Phosphatidylinositol 3-kinase regulatory subunit alpha (Pik3r1) in Rattus norvegicus [Q63787]

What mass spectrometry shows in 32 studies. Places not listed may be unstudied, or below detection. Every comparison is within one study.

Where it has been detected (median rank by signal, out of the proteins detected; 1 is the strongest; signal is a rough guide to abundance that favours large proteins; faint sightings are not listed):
• primary hepatocytes — #780 of 2200 (1 study)
• thymus — #1500 of 3800 (1 study)
• frontal cortex — #2100 of 5800 (2 studies, 1300 to 2800)
• liver — #1700 of 3700 (6 studies, 680 to 3800)
• spleen — #1400 of 2600 (1 study)
• neurointermediate lobe of pituitary — #2400 of 7400 (2 studies, 2400 to 2500)
• medial prefrontal cortex — #2000 of 4500 (1 study)
• kidney — #3300 of 7300 (3 studies, 1500 to 4200)
• hippocampus — #3500 of 8000 (3 studies, 3100 to 4400)
• cortical neurons — #2700 of 4700 (1 study)
• lateral septum — #2500 of 3800 (1 study)
• NR8383 cells — #3200 of 6000 (1 study)
• spinal cord — #3400 of 6600 (3 studies, 2800 to 4000)
• nucleus accumbens — #3200 of 5900 (2 studies, 2600 to 3900)
• right ventricle — #3200 of 5300 (1 study)
• right atrium — #3300 of 5700 (1 study)
• heart — #2800 of 4000 (3 studies, 310 to 4100)
• cultured neuronal cells — #3700 of 6300 (1 study)
• left ventricle — #3400 of 5400 (1 study)
• left atrium — #3600 of 5600 (1 study)
• lung — #3500 of 5100 (3 studies, 1300 to 3600)
• INS-1E cells — #5000 of 10000 (1 study)
• cardiomyocytes — #3800 of 5500 (1 study)

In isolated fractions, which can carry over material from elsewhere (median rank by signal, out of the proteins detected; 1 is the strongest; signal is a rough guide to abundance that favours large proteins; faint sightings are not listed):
• frontal cortex, synaptosomes — #1300 of 6700 (1 study)

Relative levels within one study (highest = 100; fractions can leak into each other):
• heart 100, lung 6, kidney 6, spleen 5, down to brain 3
• fractions of INS-1E cells: cytoplasm 100, whole 27, nucleus 6, membranes 3

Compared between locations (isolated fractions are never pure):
• cytoplasm vs total lysate [Rattus norvegicus INS-1E cells]: 2.5× higher (n=3)
• membrane fraction vs total lysate [Rattus norvegicus INS-1E cells]: 13× lower (n=3)
• nucleus vs total lysate [Rattus norvegicus INS-1E cells]: 4.7× lower (n=3)